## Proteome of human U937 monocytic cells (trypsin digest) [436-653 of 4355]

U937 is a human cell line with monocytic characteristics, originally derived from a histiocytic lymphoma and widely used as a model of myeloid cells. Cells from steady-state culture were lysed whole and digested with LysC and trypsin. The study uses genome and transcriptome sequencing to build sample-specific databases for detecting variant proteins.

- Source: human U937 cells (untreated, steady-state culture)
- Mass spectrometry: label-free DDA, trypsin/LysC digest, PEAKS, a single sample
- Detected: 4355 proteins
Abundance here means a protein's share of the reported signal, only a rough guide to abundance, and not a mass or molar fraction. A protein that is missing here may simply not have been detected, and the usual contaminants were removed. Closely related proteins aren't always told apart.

| Gene | Description | Amount (%) |
| --- | --- | --- |
| NAP1L4 | Nucleosome assembly protein 1-like 4 | 0.043 |
| BCAP31 | B-cell receptor-associated protein 31 | 0.043 |
| SH3BGRL | Adapter SH3BGRL | 0.043 |
| QARS1 | Glutamine--tRNA ligase | 0.043 |
| SSRP1 | FACT complex subunit SSRP1 | 0.043 |
| ERH | Enhancer of rudimentary homolog | 0.043 |
| EIF2S3 | Eukaryotic translation initiation factor 2 subunit 3 | 0.043 |
| MTDH | Protein LYRIC | 0.043 |
| PSMD6 | 26S proteasome non-ATPase regulatory subunit 6 | 0.042 |
| EIF6 | Eukaryotic translation initiation factor 6 | 0.042 |
| MANF | Mesencephalic astrocyte-derived neurotrophic factor | 0.042 |
| BSG | Basigin | 0.042 |
| RPL37A | Large ribosomal subunit protein eL43 | 0.041 |
| HNRNPUL2 | Heterogeneous nuclear ribonucleoprotein U-like protein 2 | 0.041 |
| VDAC1 | Non-selective voltage-gated ion channel VDAC1 | 0.041 |
| TSN | Translin | 0.041 |
| CNN2 | Calponin-2 | 0.041 |
| DDX39B | Spliceosome RNA helicase DDX39B | 0.04 |
| SMC1A | Structural maintenance of chromosomes protein 1A | 0.04 |
| TUBB4B | Tubulin beta-4B chain | 0.04 |
| PSMD11 | 26S proteasome non-ATPase regulatory subunit 11 | 0.04 |
| APEH | Acylamino-acid-releasing enzyme | 0.04 |
| IDH3A | Isocitrate dehydrogenase [NAD] subunit alpha, mitochondrial | 0.04 |
| HNRNPA0 | Heterogeneous nuclear ribonucleoprotein A0 | 0.04 |
| LYAR | Cell growth-regulating nucleolar protein | 0.04 |
| THRAP3 | Thyroid hormone receptor-associated protein 3 | 0.04 |
| UPF1 | Regulator of nonsense transcripts 1 | 0.039 |
| ATP5F1D | ATP synthase F(1) complex subunit delta, mitochondrial | 0.039 |
| PDHB | Pyruvate dehydrogenase E1 component subunit beta, mitochondrial | 0.039 |
| ERLIN1 | Erlin-1 | 0.039 |
| EFHD2 | EF-hand domain-containing protein D2 | 0.039 |
| RPS10 | Small ribosomal subunit protein eS10 | 0.039 |
| PSAP | Prosaposin | 0.039 |
| SRI | Sorcin | 0.038 |
| RPS15 | Small ribosomal subunit protein uS19 | 0.038 |
| PSMD1 | 26S proteasome non-ATPase regulatory subunit 1 | 0.038 |
| ATP5PD | ATP synthase peripheral stalk subunit d, mitochondrial | 0.038 |
| GCN1 | Stalled ribosome sensor GCN1 | 0.038 |
| RRP1 | Ribosomal RNA processing protein 1 homolog A | 0.038 |
| PSMC5 | 26S proteasome regulatory subunit 8 | 0.038 |
| FUS | RNA-binding protein FUS | 0.038 |
| EIF3G | Eukaryotic translation initiation factor 3 subunit G | 0.037 |
| EIF3C | Eukaryotic translation initiation factor 3 subunit C | 0.037 |
| B2M | Beta-2-microglobulin | 0.037 |
| HADH | Hydroxyacyl-coenzyme A dehydrogenase, mitochondrial | 0.037 |
| SLC16A3 | Monocarboxylate transporter 4 | 0.037 |
| HM13 | Signal peptide peptidase | 0.037 |
| SLIRP | SRA stem-loop-interacting RNA-binding protein, mitochondrial | 0.037 |
| SNU13 | NHP2-like protein 1 | 0.037 |
| NAA15 | N-alpha-acetyltransferase 15, NatA auxiliary subunit | 0.037 |
| PSMC6 | 26S proteasome regulatory subunit 10B | 0.037 |
| NAPRT | Nicotinate phosphoribosyltransferase | 0.036 |
| APRT | Adenine phosphoribosyltransferase | 0.036 |
| SKP1 | S-phase kinase-associated protein 1 | 0.036 |
| DCTPP1 | dCTP pyrophosphatase 1 | 0.036 |
| ACTN4 | Alpha-actinin-4 | 0.036 |
| CHCHD3 | MICOS complex subunit MIC19 | 0.036 |
| LAP3 | Cytosol aminopeptidase | 0.036 |
| PSMA6 | Proteasome subunit alpha type-6 | 0.036 |
| UBA2 | SUMO-activating enzyme subunit 2 | 0.036 |
| AKR1A1 | Aldo-keto reductase family 1 member A1 | 0.036 |
| CSRP1 | Cysteine and glycine-rich protein 1 | 0.036 |
| EIF5 | Eukaryotic translation initiation factor 5 | 0.036 |
| NOP58 | Nucleolar protein 58 | 0.036 |
| SNRPA1 | U2 small nuclear ribonucleoprotein A' | 0.036 |
| RNPEP | Aminopeptidase B | 0.036 |
| CHD4 | Chromodomain-helicase-DNA-binding protein 4 | 0.035 |
| GNL3 | Guanine nucleotide-binding protein-like 3 | 0.035 |
| STOM | Stomatin | 0.035 |
| FAU | Ubiquitin-like FUBI-ribosomal protein eS30 fusion protein | 0.035 |
| ATP6V1A | V-type proton ATPase catalytic subunit A | 0.035 |
| USP14 | Ubiquitin carboxyl-terminal hydrolase 14 | 0.035 |
| LRPAP1 | Alpha-2-macroglobulin receptor-associated protein | 0.035 |
| EIF3L | Eukaryotic translation initiation factor 3 subunit L | 0.034 |
| ACAT2 | Acetyl-CoA acetyltransferase, cytosolic | 0.034 |
| RPL17 | Large ribosomal subunit protein uL22 | 0.034 |
| HNRNPH2 | Heterogeneous nuclear ribonucleoprotein H2 | 0.034 |
| NAA50 | N-alpha-acetyltransferase 50 | 0.034 |
| ARPC1B | Actin-related protein 2/3 complex subunit 1B | 0.034 |
| MAP4 | Microtubule-associated protein 4 | 0.034 |
| PRPF19 | Pre-mRNA-processing factor 19 | 0.034 |
| PFAS | Phosphoribosylformylglycinamidine synthase | 0.034 |
| ACIN1 | Apoptotic chromatin condensation inducer in the nucleus | 0.034 |
| PSMB6 | Proteasome subunit beta type-6 | 0.034 |
| PDS5A | Sister chromatid cohesion protein PDS5 homolog A | 0.034 |
| SRP72 | Signal recognition particle subunit SRP72 | 0.034 |
| UGP2 | UTP--glucose-1-phosphate uridylyltransferase | 0.034 |
| PRDX4 | Peroxiredoxin-4 | 0.033 |
| ENSA | Alpha-endosulfine | 0.033 |
| PCNP | PEST proteolytic signal-containing nuclear protein | 0.033 |
| SUGT1 | Protein SGT1 homolog | 0.033 |
| HMGA1 | High mobility group protein HMG-I/HMG-Y | 0.033 |
| PRDX2 | Peroxiredoxin-2 | 0.033 |
| ASS1 | Argininosuccinate synthase | 0.033 |
| PSME3 | Proteasome activator complex subunit 3 | 0.033 |
| LIG1 | DNA ligase 1 | 0.033 |
| BANF1 | Barrier-to-autointegration factor | 0.033 |
| PSMC4 | 26S proteasome regulatory subunit 6B | 0.033 |
| RAB1A | Ras-related protein Rab-1A | 0.033 |
| RCSD1 | CapZ-interacting protein | 0.033 |
| TCEA1 | Transcription elongation factor A protein 1 | 0.033 |
| CSNK2A1 | Casein kinase II subunit alpha | 0.033 |
| VAPA | Vesicle-associated membrane protein-associated protein A | 0.033 |
| SF3A2 | Splicing factor 3A subunit 2 | 0.033 |
| SNRPC | U1 small nuclear ribonucleoprotein C | 0.033 |
| RHOG | Rho-related GTP-binding protein RhoG | 0.032 |
| MRC2 | C-type mannose receptor 2 | 0.032 |
| UQCRC1 | Cytochrome b-c1 complex subunit 1, mitochondrial | 0.032 |
| CLEC2B | C-type lectin domain family 2 member B | 0.032 |
| VAMP8 | Vesicle-associated membrane protein 8 | 0.032 |
| DDX1 | ATP-dependent RNA helicase DDX1 | 0.032 |
| MSH6 | DNA mismatch repair protein Msh6 | 0.032 |
| EEF1D | Elongation factor 1-delta | 0.032 |
| CYRIB | CYFIP-related Rac1 interactor B | 0.032 |
| HEATR1 | HEAT repeat-containing protein 1 | 0.032 |
| PLOD3 | Multifunctional procollagen lysine hydroxylase and glycosyltransferase LH3 | 0.032 |
| SARNP | SAP domain-containing ribonucleoprotein | 0.032 |
| PNN | Pinin | 0.032 |
| SNRPA | U1 small nuclear ribonucleoprotein A | 0.031 |
| DCXR | L-xylulose reductase | 0.031 |
| LETM1 | Mitochondrial proton/calcium exchanger protein | 0.031 |
| NIFK | MKI67 FHA domain-interacting nucleolar phosphoprotein | 0.031 |
| GATD3 | Glutamine amidotransferase-like class 1 domain-containing protein 3, mitochondrial | 0.031 |
| SARS1 | Serine--tRNA ligase, cytoplasmic | 0.031 |
| GRPEL1 | GrpE protein homolog 1, mitochondrial | 0.031 |
| CCT5 | T-complex protein 1 subunit epsilon | 0.031 |
| LMAN1 | Protein ERGIC-53 | 0.031 |
| AHSA1 | Activator of 90 kDa heat shock protein ATPase homolog 1 | 0.031 |
| RPS21 | Small ribosomal subunit protein eS21 | 0.031 |
| ZC3H15 | Zinc finger CCCH domain-containing protein 15 | 0.031 |
| NLN | Neurolysin, mitochondrial | 0.031 |
| RCC1 | Regulator of chromosome condensation | 0.031 |
| SLC16A1 | Monocarboxylate transporter 1 | 0.03 |
| PABPN1 | Polyadenylate-binding protein 2 | 0.03 |
| NSF | Vesicle-fusing ATPase | 0.03 |
| EIF3I | Eukaryotic translation initiation factor 3 subunit I | 0.03 |
| TXNL1 | Thioredoxin-like protein 1 | 0.03 |
| PPP1CA | Serine/threonine-protein phosphatase PP1-alpha catalytic subunit | 0.03 |
| VCL | Vinculin | 0.03 |
| USP7 | Ubiquitin carboxyl-terminal hydrolase 7 | 0.03 |
| RPS23 | Small ribosomal subunit protein uS12 | 0.03 |
| PFDN2 | Prefoldin subunit 2 | 0.029 |
| TMX1 | Thioredoxin-related transmembrane protein 1 | 0.029 |
| ALDH9A1 | 4-trimethylaminobutyraldehyde dehydrogenase | 0.029 |
| IGF2BP3 | Insulin-like growth factor 2 mRNA-binding protein 3 | 0.029 |
| DIAPH1 | Protein diaphanous homolog 1 | 0.029 |
| AGPS | Alkyldihydroxyacetonephosphate synthase, peroxisomal | 0.029 |
| SMC2 | Structural maintenance of chromosomes protein 2 | 0.029 |
| PLPBP | Pyridoxal phosphate homeostasis protein | 0.029 |
| DNAJB1 | DnaJ homolog subfamily B member 1 | 0.029 |
| GMPS | GMP synthase [glutamine-hydrolyzing] | 0.029 |
| XPNPEP1 | Xaa-Pro aminopeptidase 1 | 0.029 |
| LBR | Delta(14)-sterol reductase LBR | 0.029 |
| ALYREF | THO complex subunit 4 | 0.028 |
| UBE2M | NEDD8-conjugating enzyme Ubc12 | 0.028 |
| ELOC | Elongin-C | 0.028 |
| ITGAL | Integrin alpha-L | 0.028 |
| COPZ1 | Coatomer subunit zeta-1 | 0.028 |
| RRM1 | Ribonucleoside-diphosphate reductase large subunit | 0.028 |
| SSR4 | Translocon-associated protein subunit delta | 0.028 |
| CKAP5 | Cytoskeleton-associated protein 5 | 0.027 |
| FARSA | Phenylalanine--tRNA ligase alpha subunit | 0.027 |
| STRAP | Serine-threonine kinase receptor-associated protein | 0.027 |
| TPM4 | Tropomyosin alpha-4 chain | 0.027 |
| PFKL | ATP-dependent 6-phosphofructokinase, liver type | 0.027 |
| PDCD5 | Programmed cell death protein 5 | 0.027 |
| ERP44 | Endoplasmic reticulum resident protein 44 | 0.027 |
| LPCAT2 | Lysophosphatidylcholine acyltransferase 2 | 0.027 |
| PDHA1 | Pyruvate dehydrogenase E1 component subunit alpha, somatic form, mitochondrial | 0.027 |
| DUT | Deoxyuridine 5'-triphosphate nucleotidohydrolase, mitochondrial | 0.027 |
| DRG1 | Developmentally-regulated GTP-binding protein 1 | 0.027 |
| GPNMB | Transmembrane glycoprotein NMB | 0.027 |
| BTK | Tyrosine-protein kinase BTK | 0.027 |
| CLINT1 | Clathrin interactor 1 | 0.027 |
| GSR | Glutathione reductase, mitochondrial | 0.026 |
| COMMD3 | COMM domain-containing protein 3 | 0.026 |
| EZR | Ezrin | 0.026 |
| PSMD5 | 26S proteasome non-ATPase regulatory subunit 5 | 0.026 |
| RAB27A | Ras-related protein Rab-27A | 0.026 |
| RBM39 | RNA-binding protein 39 | 0.026 |
| COX4I1 | Cytochrome c oxidase subunit 4 isoform 1, mitochondrial | 0.026 |
| CACYBP | Calcyclin-binding protein | 0.026 |
| PDCD11 | Protein RRP5 homolog | 0.026 |
| COPB1 | Coatomer subunit beta | 0.026 |
| DDX6 | Probable ATP-dependent RNA helicase DDX6 | 0.026 |
| IFI16 | Gamma-interferon-inducible protein 16 | 0.026 |
| LAMP2 | Lysosome-associated membrane glycoprotein 2 | 0.026 |
| FAM107B | Protein FAM107B | 0.026 |
| HNRNPH3 | Heterogeneous nuclear ribonucleoprotein H3 | 0.026 |
| TPX2 | Targeting protein for Xklp2 | 0.026 |
| HACD3 | Very-long-chain (3R)-3-hydroxyacyl-CoA dehydratase 3 | 0.026 |
| UQCRH | Cytochrome b-c1 complex subunit 6, mitochondrial | 0.026 |
| CTSC | Dipeptidyl peptidase 1 | 0.025 |
| EIF3D | Eukaryotic translation initiation factor 3 subunit D | 0.025 |
| SFPQ | Splicing factor, proline- and glutamine-rich | 0.025 |
| HSPA4 | Heat shock 70 kDa protein 4 | 0.025 |
| RHOA | Transforming protein RhoA | 0.025 |
| TOMM70 | Mitochondrial import receptor subunit TOM70 | 0.025 |
| CD93 | Complement component C1q receptor | 0.025 |
| PSMB1 | Proteasome subunit beta type-1 | 0.025 |
| UBE2I | SUMO-conjugating enzyme UBC9 | 0.025 |
| SSBP1 | Single-stranded DNA-binding protein, mitochondrial | 0.025 |
| DNAJC7 | DnaJ homolog subfamily C member 7 | 0.025 |
| KIF2C | Kinesin-like protein KIF2C | 0.025 |
| PSMB4 | Proteasome subunit beta type-4 | 0.025 |
| SRRM2 | Serine/arginine repetitive matrix protein 2 | 0.025 |
| STOML2 | Stomatin-like protein 2, mitochondrial | 0.024 |
| NME1 | Nucleoside diphosphate kinase A | 0.024 |
| ARHGAP45 | Rho GTPase-activating protein 45 | 0.024 |
| DCTN2 | Dynactin subunit 2 | 0.024 |
| EIF3H | Eukaryotic translation initiation factor 3 subunit H | 0.024 |
| SFXN1 | Sideroflexin-1 | 0.024 |
| EIF4G2 | Eukaryotic translation initiation factor 4 gamma 2 | 0.024 |
| RPL36 | Large ribosomal subunit protein eL36 | 0.024 |
| S100A6 | Protein S100-A6 | 0.024 |
| IDH3B | Isocitrate dehydrogenase [NAD] subunit beta, mitochondrial | 0.024 |
| CAPRIN1 | Caprin-1 | 0.024 |
| NOP2 | 28S rRNA (cytosine(4447)-C(5))-methyltransferase | 0.024 |